## BUB3 BUB3 mitotic checkpoint protein in Macaca fascicularis [A0A2K5VQX0]

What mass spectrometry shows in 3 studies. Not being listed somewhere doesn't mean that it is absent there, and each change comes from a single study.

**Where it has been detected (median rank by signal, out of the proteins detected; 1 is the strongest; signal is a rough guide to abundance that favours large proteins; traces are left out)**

- liver; #1900 of 4300 (1 study)
- cerebral cortex; #2600 of 5300 (1 study)
- spinal cord; #3000 of 5200 (1 study)

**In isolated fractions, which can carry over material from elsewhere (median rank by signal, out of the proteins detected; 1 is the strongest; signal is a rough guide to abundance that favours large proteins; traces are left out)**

- cerebral cortex, synaptosomes; #1800 of 7900 (1 study)